DNA-directed RNA polymerase subunit beta (RPA135), Candida albicans

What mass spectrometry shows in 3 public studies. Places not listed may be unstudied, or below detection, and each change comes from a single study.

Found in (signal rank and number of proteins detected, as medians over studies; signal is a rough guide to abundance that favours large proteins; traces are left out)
- cultured cells	rank 560 of 3800 (2 studies, 540 to 580)
- bone marrow-derived macrophages (Mus musculus with Candida albicans)	rank 2800 of 9300 (1 study)

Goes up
- Spider medium vs YNB minimal medium, in Candida albicans SC5314 cells: 1.5-fold (n=4)